# Arabidopsis thaliana MTPC3 Putative metal tolerance protein C3

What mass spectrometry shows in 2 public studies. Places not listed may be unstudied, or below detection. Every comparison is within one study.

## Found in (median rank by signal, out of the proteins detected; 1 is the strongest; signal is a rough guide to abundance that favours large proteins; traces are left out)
* seed; rank 5000 of 7800 (1 study)

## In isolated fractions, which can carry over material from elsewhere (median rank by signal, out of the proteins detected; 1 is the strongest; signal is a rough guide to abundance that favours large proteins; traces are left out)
* seed, polysomes; rank 1500 of 5300 (1 study)

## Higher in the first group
* seeds of Arabidopsis thaliana accession Cvi-0 vs seeds of Arabidopsis thaliana accession Col-0 | Cvi-0 vs Col-0, imbibed seeds, monosomal fraction | quantified only in Cvi IM mono (n=3)